Title: LOC123166762 Enhancer of mRNA-decapping protein 4 WD40 repeat region domain-containing protein in Triticum aestivum

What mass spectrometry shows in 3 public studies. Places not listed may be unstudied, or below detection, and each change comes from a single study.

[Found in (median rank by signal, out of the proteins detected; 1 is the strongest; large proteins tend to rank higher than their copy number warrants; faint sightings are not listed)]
- root | no. 1700 of 6100 (1 study)
- sourdough (microbial community with Triticum aestivum) | no. 1700 of 2500 (1 study)
- leaf | no. 2300 of 4100 (1 study)